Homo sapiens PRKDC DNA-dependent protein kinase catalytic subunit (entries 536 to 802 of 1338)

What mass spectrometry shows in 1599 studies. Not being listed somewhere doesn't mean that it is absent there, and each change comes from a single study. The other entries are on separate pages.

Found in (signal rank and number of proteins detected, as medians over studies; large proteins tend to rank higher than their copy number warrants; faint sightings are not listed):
placental villi; #280 of 3200 (1 study)
epithelial cells; #260 of 2900 (1 study)
HEL cells; #360 of 5500 (1 study)
skin mast cells; #260 of 2900 (1 study)
kidney endothelial cells; #450 of 8500 (1 study)
NLF cells; #300 of 3600 (1 study)
A375R cells; #370 of 5600 (1 study)
SK-BR-3 cells; #370 of 5600 (3 studies, 3 to 430)
pluripotent stem cells; #380 of 5600 (1 study)
adipose tissue mast cells; #270 of 3000 (1 study)
MO3.13 cells; #210 of 1800 (4 studies, 17 to 690)
cultured breast cell line; #420 of 6900 (1 study)
colon; #330 of 4300 (9 studies, middle half 190 to 920)
BE(2)-C cells; #370 of 5400 (2 studies, 360 to 380)
BT-20 cells; #390 of 6000 (2 studies, 20 to 770)
H460 cells; #350 of 4800 (2 studies, 130 to 570)
SK-MEL-239 cells; #350 of 4700 (1 study)
HaCaT cells; #290 of 3200 (8 studies, middle half 110 to 450)
lung endothelial cells; #480 of 8500 (1 study)
B cells; #280 of 2900 (3 studies, 14 to 750)
brown adipocytes; #290 of 3100 (1 study)
prostate cancer organoids; #440 of 7100 (1 study)
glioblastoma tumor; #290 of 3100 (1 study)
lung microvascular endothelial cells; #350 of 4600 (1 study)
OCI cells; #280 of 2900 (1 study)
vertebra bone marrow; #390 of 5400 (1 study)
NT2 cells; #420 of 6100 (2 studies, 310 to 520)
HEK293T cells (Homo sapiens with Severe acute respiratory syndrome coronavirus 2); #390 of 5200 (1 study)
coronary artery smooth muscle cells; #320 of 3600 (2 studies, 260 to 380)
colon organoids; #310 of 3300 (3 studies, 19 to 390)
granulosa cells; #350 of 4000 (4 studies, 63 to 700)
HCC827 cells; #370 of 4500 (2 studies, 30 to 710)
hippocampal graft (Homo sapiens with Mus musculus); #480 of 7600 (1 study)
chronic lymphocytic leukemia cells; #340 of 3800 (3 studies, 260 to 820)
endothelial colony forming cells; #500 of 8300 (1 study)
PEO1 cells; #440 of 6300 (1 study)
cardiac endothelial cells; #510 of 8400 (1 study)
gastric tumor stroma; #220 of 1500 (1 study)
colorectal adenoma; #400 of 5200 (2 studies, 360 to 450)
ascending colon; #270 of 2300 (1 study)
SK-HEP-1 cells; #340 of 3600 (1 study)
macrophages; #340 of 3600 (2 studies, 150 to 530)
skin fibroblasts; #350 of 3900 (10 studies, middle half 100 to 540)
esophagus; #300 of 2800 (6 studies, 91 to 1100)
BLM cells; #500 of 7700 (1 study)
NCI-H2030 cells; #430 of 5600 (2 studies, 310 to 540)
143B cells; #380 of 4500 (1 study)
OV231 cells; #480 of 7200 (1 study)
gingival epithelial cells; #190 of 1100 (1 study)
telencephalic organoids; #440 of 5900 (1 study)
liver endothelial cells; #530 of 8400 (1 study)
MelJuSo cells; #410 of 5000 (2 studies, 22 to 810)
SK-MEL-147 cells; #520 of 8000 (1 study)
intermediate monocytes; #380 of 4100 (1 study)
monocyte-derived macrophages; #370 of 3900 (10 studies, middle half 290 to 930)
mobilized peripheral blood CD34+ cells; #540 of 8300 (1 study)
femoral artery; #360 of 3600 (1 study)
CD8+ CAR-T cells; #480 of 6400 (1 study)
bronchial epithelial cells (Homo sapiens with Severe acute respiratory syndrome-related coronavirus); #440 of 5400 (1 study)
pancreas; #360 of 3600 (6 studies, 190 to 560)
pancreatic ductal adenocarcinoma cells; #230 of 1400 (1 study)
CuFi-5 cells; #360 of 3700 (1 study)
myoblasts; #310 of 2700 (2 studies, 82 to 540)
liver spheroids; #370 of 3700 (2 studies, 190 to 540)
entorhinal cortex; #420 of 4800 (1 study)
kidney organoids; #380 of 3800 (2 studies, 310 to 450)
RPMI-8226 cells; #430 of 4900 (3 studies, 55 to 820)
Hs68 cells; #210 of 1200 (1 study)
VL-17A cells; #480 of 6100 (1 study)
bronchial epithelial cells (Homo sapiens with Severe acute respiratory syndrome coronavirus 2); #450 of 5400 (1 study)
umbilical vein endothelial cells; #400 of 4100 (6 studies, 100 to 670)
monocyte-derived dendritic cells; #280 of 2100 (1 study)
blood outgrowth endothelial cells; #560 of 8300 (1 study)
cultured adipocytes; #480 of 6000 (1 study)
trophectoderm-like cells; #580 of 8600 (1 study)
neutrophils; #350 of 3100 (4 studies, 140 to 1200)
exocrine pancreas; #480 of 5800 (2 studies, 470 to 500)
differentiated neurons; #360 of 3200 (1 study)
thyroid gland; #400 of 4000 (3 studies, 180 to 420)
leukemic stem/progenitor cells; #570 of 7800 (1 study)
MCF10A cells; #380 of 3400 (11 studies, middle half 210 to 460)
AMO-1 cells; #410 of 3900 (2 studies, 170 to 650)
iPSC-derived endothelial cells; #530 of 6700 (1 study)
pelvis bone marrow; #480 of 5500 (1 study)
diffuse intrinsic pontine glioma cells; #340 of 2600 (1 study)
Jurkat cells; #510 of 5900 (18 studies, middle half 93 to 640)
iPSC-derived cardiomyocyte differentiation culture; #440 of 4400 (1 study)
cholangiocytes; #580 of 7500 (1 study)
sonicate fluid; #350 of 2700 (1 study)
skeletal muscle myotubes; #400 of 3400 (2 studies, 15 to 780)
double-positive cells; #520 of 5800 (1 study)
H1944 cells; #350 of 2700 (1 study)
neurons; #520 of 5800 (1 study)
intrahepatic cholangiocarcinoma cell lines; #350 of 2700 (1 study)
dentate gyrus; #480 of 4900 (1 study)
intervertebral disc (Homo sapiens with Mycobacterium tuberculosis); #260 of 1400 (1 study)
MFM223 and MDA-MB-231 cells; #580 of 6900 (1 study)
HCC38 cells; #220 of 960 (1 study)
brain organoids (Homo sapiens with Oropouche virus); #520 of 5200 (1 study)
HFF-1 cells; #490 of 4700 (4 studies, 70 to 1400)
urinary bladder; #490 of 4600 (1 study)
kidney cortex; #400 of 3100 (3 studies, 57 to 500)
adrenal medulla; #360 of 2400 (1 study)
bone marrow mesenchymal stromal cells; #510 of 4800 (2 studies, 190 to 840)
heart left ventricle; #470 of 4000 (4 studies, 260 to 650)
A549-ACE2 cells (Homo sapiens with Severe acute respiratory syndrome-related coronavirus); #560 of 5700 (1 study)
coronary artery endothelial cells; #470 of 3900 (4 studies, 21 to 3100)
T cells; #460 of 3700 (7 studies, 74 to 1300)
dermal fibroblasts; #550 of 5300 (10 studies, middle half 490 to 700)
aortic smooth muscle cells; #540 of 5300 (1 study)
neuroepithelial stem cells; #430 of 3200 (1 study)
WM989-A6-G3 cells; #130 of 280 (1 study)
transplanted colon organoids; #520 of 4700 (1 study)
EBC-1 cells; #530 of 5000 (2 studies, 520 to 540)
distal colon; #300 of 1600 (1 study)
spleen; #430 of 3200 (1 study)
pelvis; #560 of 5400 (1 study)
HCA2 fibroblasts; #340 of 2000 (1 study)
RCC4 cells; #610 of 6300 (1 study)
premotor cortex; #460 of 3700 (1 study)
pancreatic β-like cell spheroids; #370 of 2400 (1 study)
NUGC-4 cells; #370 of 2300 (1 study)
SU-DIPGXIII cells; #390 of 2600 (1 study)
proximal colon; #300 of 1600 (1 study)
pancreatic tumor stroma; #340 of 1900 (1 study)
adrenal gland; #620 of 6300 (3 studies, 500 to 1200)
WI-38 cells; #390 of 2500 (1 study)
CD8+ T cell clones; #420 of 2800 (1 study)
CD4+ CAR-T cells; #560 of 5100 (1 study)
liver metastasis; #660 of 7000 (1 study)
sputum; #400 of 2600 (1 study)
EGI-1 cells; #600 of 5800 (1 study)
head and neck squamous cell carcinoma tumor; #760 of 9200 (1 study)
alveoli; #300 of 1400 (1 study)
limbal epithelial stem cells; #510 of 4100 (1 study)
hepatocytes; #480 of 3500 (7 studies, 340 to 1700)
glomerulus; #350 of 1800 (4 studies, 190 to 1000)
vertebra; #610 of 5700 (1 study)
SUP-T1 cells; #420 of 2700 (2 studies, 56 to 790)
skull bone marrow; #540 of 4300 (1 study)
induced hepatocytes; #630 of 5900 (1 study)
bronchial epithelial cells; #500 of 3600 (2 studies, 390 to 610)
lung adenocarcinoma cells; #700 of 7100 (2 studies, 630 to 760)
LN-18 cells; #400 of 2300 (1 study)
tumor-associated macrophages; #570 of 4700 (2 studies, 520 to 620)
C3A cells; #490 of 3400 (1 study)
cerebellum; #510 of 3700 (4 studies, 82 to 730)
BEAS-2B cells; #420 of 2500 (3 studies, 310 to 720)
skin; #420 of 2400 (12 studies, middle half 200 to 520)
jejunal enteroids; #690 of 6700 (1 study)
intervertebral disc; #320 of 1400 (1 study)
CD8+ T cells; #410 of 2400 (4 studies, 98 to 580)
iPSC-derived dopaminergic neurons; #800 of 8800 (1 study)
dermis; #430 of 2500 (2 studies, 230 to 630)
blood neutrophils; #500 of 3500 (10 studies, middle half 200 to 610)
cardiac organoids; #540 of 3900 (1 study)
perirhinal cortex; #600 of 4900 (1 study)
A431 cells; #670 of 6200 (4 studies, 160 to 1000)
SK-N-BE(2)-C cells; #590 of 4700 (1 study)
SCC-25 cells; #500 of 3300 (1 study)
patient-derived glioblastoma cells; #560 of 4100 (1 study)
IMR-90 cells; #760 of 7500 (1 study)
CA1 region of hippocampus; #640 of 5300 (1 study)
skull; #580 of 4200 (2 studies, 480 to 670)
teratoma; #530 of 3400 (1 study)
cerebral cortex; #670 of 5500 (5 studies, 580 to 1600)
iPSC-derived microglia; #630 of 4800 (4 studies, 25 to 1400)
myoblasts (Homo sapiens with Zika virus); #530 of 3300 (1 study)
prostate; #470 of 2500 (3 studies, 410 to 1300)
ovary; #560 of 3600 (2 studies, 64 to 1100)
terminal ileum; #370 of 1500 (1 study)
MCF7-TR cells; #340 of 1300 (1 study)
colon cancer cells; #740 of 6100 (1 study)
HFF-1 cells (Homo sapiens with Monkeypox virus); #520 of 3000 (1 study)
iPSC-derived skeletal muscle cells; #320 of 1200 (1 study)
tonsil; #570 of 3600 (2 studies, 340 to 800)
right atrial appendage; #600 of 3900 (1 study)
epidermis; #430 of 2100 (4 studies, 300 to 710)
LGG275 astrocytoma cells; #690 of 5300 (1 study)
MKN45 cells; #470 of 2400 (1 study)
frontal lobe; #520 of 3000 (1 study)
mitral valve; #520 of 3000 (1 study)
liver; #660 of 4700 (21 studies, middle half 390 to 1100)
Huh7 cells (Homo sapiens with Dengue virus); #410 of 1800 (1 study)
breast; #460 of 2300 (6 studies, 37 to 1200)
glomeruli; #610 of 3800 (2 studies, 310 to 910)
HGEK-16 gingival keratinocytes; #550 of 3100 (1 study)
fibroblastic foci; #440 of 2000 (2 studies, 320 to 570)
oral squamous cell carcinoma; #680 of 4600 (1 study)
bone marrow; #630 of 3800 (2 studies, 390 to 860)
HGEK-16 gingival keratinocytes (Homo sapiens with Aggregatibacter actinomycetemcomitans); #590 of 3300 (1 study)
differentiated SH-SY5Y cells; #370 of 1300 (1 study)
HGEK-16 gingival keratinocytes (Homo sapiens with Aggregatibacter aphrophilus); #590 of 3300 (1 study)
HCC1937 cells; #660 of 4100 (1 study)
HGEK-16 gingival keratinocytes (Homo sapiens with Aggregatibacter aphrophilus with Aggregatibacter actinomycetemcomitans); #600 of 3300 (1 study)
H1975 cells; #590 of 3000 (1 study)
bronchoalveolar lavage fluid; #730 of 4600 (1 study)
embryo; #370 of 1200 (1 study)
hepatocyte spheroids; #610 of 3200 (3 studies, 520 to 1200)
intracellular in epithelial cells (Pseudomonas aeruginosa with Homo sapiens); #700 of 4200 (1 study)
DU145 cells; #870 of 6200 (2 studies, 420 to 1300)
HMy2.C1R cells; #980 of 7700 (1 study)
left atrium; #810 of 5300 (1 study)
IMR-32 cells; #630 of 3200 (1 study)
lung; #630 of 3200 (10 studies, middle half 150 to 820)
colon submucosa/wall; #610 of 3000 (1 study)
primary hepatocytes; #820 of 5400 (2 studies, 140 to 1500)
gingival fibroblasts (Homo sapiens with Human alphaherpesvirus 1); #810 of 5200 (1 study)
right atrium; #830 of 5200 (2 studies, 800 to 860)
Huh7 xenograft tumor (Homo sapiens with Mus musculus); #770 of 4400 (1 study)
iPSC-derived macrophages; #780 of 4500 (4 studies, 250 to 1200)
articular chondrocytes; #990 of 7200 (1 study)
maternal-fetal contact region; #410 of 1200 (1 study)
PANC-1 and stellate cell co-culture; #550 of 2200 (1 study)
kidney; #670 of 3200 (7 studies, 45 to 1600)
inner annulus fibrosus; #370 of 970 (1 study)
meninges; #640 of 2800 (2 studies, 520 to 760)
NP/inner annulus fibrosus; #380 of 990 (1 study)
olfactory mucosa; #700 of 3300 (1 study)
liver microtissues; #440 of 1300 (1 study)
nucleus pulposus; #360 of 830 (1 study)
cytotrophoblast progenitor cells; #660 of 2900 (1 study)
keratinocytes; #790 of 4100 (6 studies, 120 to 1000)
alveolar type 2 epithelial cells; #630 of 2600 (1 study)
endometrial organoids; #410 of 1100 (1 study)
myotubes; #640 of 2500 (3 studies, 70 to 690)
cartilage chondrocytes; #710 of 3100 (1 study)
bone marrow mesenchymal progenitor cells; #750 of 3500 (1 study)
adipocytes; #790 of 3700 (2 studies, 23 to 1600)
carotid atherosclerotic plaque; #870 of 4400 (1 study)
colon goblet cells; #1100 of 6800 (1 study)
Huh7 cells (Homo sapiens with Zika virus); #560 of 1800 (1 study)
placenta; #610 of 2100 (2 studies, 110 to 1100)
skin dermal-epidermal junction; #420 of 920 (1 study)
bone marrow stromal cells; #730 of 2800 (2 studies, 380 to 1100)
testicular peritubular cells; #690 of 2600 (2 studies, 620 to 760)
hTERT-BJ-5ta fibroblasts; #670 of 2300 (1 study)
lung airway cells; #540 of 1500 (1 study)
esophageal epithelium; #700 of 2500 (1 study)
MDA-MB-415 cells; #900 of 4000 (1 study)
RT-112 cells; #730 of 2600 (2 studies, 6 to 1400)
brain; #970 of 4500 (4 studies, 170 to 1400)
anterior lens capsule; #1100 of 5500 (1 study)
imBMEP-A cells; #870 of 3500 (1 study)
ileal surface epithelium; #480 of 1100 (1 study)
high-grade glioma; #860 of 3500 (2 studies, 530 to 1200)
BeWo b30 cells; #940 of 4000 (1 study)
tumor interstitial fluid; #720 of 2200 (1 study)
olfactory neuroepithelial cells; #830 of 2900 (1 study)
substantia nigra; #1100 of 5000 (2 studies, 690 to 1500)
left ventricle; #1100 of 5000 (5 studies, 760 to 2500)
HepaRG cells; #730 of 2200 (3 studies, 140 to 900)
tubulointerstitium; #560 of 1300 (1 study)
SNU-387 cells; #1200 of 6300 (2 studies, 1200 to 1300)
skin organoid epidermis; #1300 of 7100 (1 study)
kidney tubules; #1100 of 5000 (1 study)
upper respiratory tract swabs (Homo sapiens with Severe acute respiratory syndrome coronavirus 2); #550 of 1200 (1 study)
jejunal mucosa; #1300 of 6400 (1 study)
olfactory bulb; #920 of 3300 (1 study)
iPSC-derived midbrain dopaminergic neurons; #1300 of 6800 (2 studies, 220 to 2400)
lung alveoli; #660 of 1700 (1 study)
thoracic aorta; #1300 of 6800 (1 study)
skeletal muscle fibers; #750 of 2200 (4 studies, 420 to 940)
HEK293A cells; #1100 of 4400 (1 study)
hippocampus; #1000 of 4200 (3 studies, 570 to 1700)
visceral adipose tissue; #790 of 2400 (2 studies, 780 to 790)
intestinal organoid monolayers (Homo sapiens with microbial community); #1300 of 6300 (1 study)